## ST6GALNAC2 Alpha-N-acetylgalactosaminide alpha-2,6-sialyltransferase 2 in Homo sapiens [Q9UJ37]

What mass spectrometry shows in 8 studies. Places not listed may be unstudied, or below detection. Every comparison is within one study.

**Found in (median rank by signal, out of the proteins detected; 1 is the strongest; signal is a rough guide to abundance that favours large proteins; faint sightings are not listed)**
- ovarian tumor — no. 5600 of 8900 (1 study)

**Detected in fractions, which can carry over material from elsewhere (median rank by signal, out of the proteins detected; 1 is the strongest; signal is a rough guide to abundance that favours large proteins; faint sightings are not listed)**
- retinal pigment epithelium, mitochondria-enriched fraction — no. 1200 of 4100 (1 study)

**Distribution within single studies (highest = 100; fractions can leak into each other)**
- MCF7 cells 100, HCC70 cells 57, HCC1187 cells 46, BT-549 cells 34, down to HCC1569 cells 26
- HCC1419 cells 100, MCF7 cells 41, T47D cells 33, HCC1143 cells 21, down to SUM149PT cells 16
- MDA-MB-453 cells 100, SUM185PE cells 45, HCC1937 cells 22, MDA-MB-468 cells 22, down to HCC2157 cells 14

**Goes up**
- gefitinib (48 h) vs untreated, both with control siRNA [human A431 epidermoid carcinoma cells]: 1.3x (n=3)
- day 17 of differentiation vs day 0 [human induced pluripotent stem cells differentiated into keratinocytes in culture]: quantified only in Day 17 (n=5)
- passage 0 vs day 17 of differentiation [human induced pluripotent stem cells differentiated into keratinocytes in culture]: 1.7x (n=5)
- squamous cell carcinoma vs adenocarcinoma [early-stage non-small cell lung cancer tumours]: 1.7x (n=32)

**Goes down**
- DZNep vs vehicle, SARS-CoV-2 infected [primary normal human bronchial epithelial cells (NHBE) grown in culture]: 1.6x (n=6)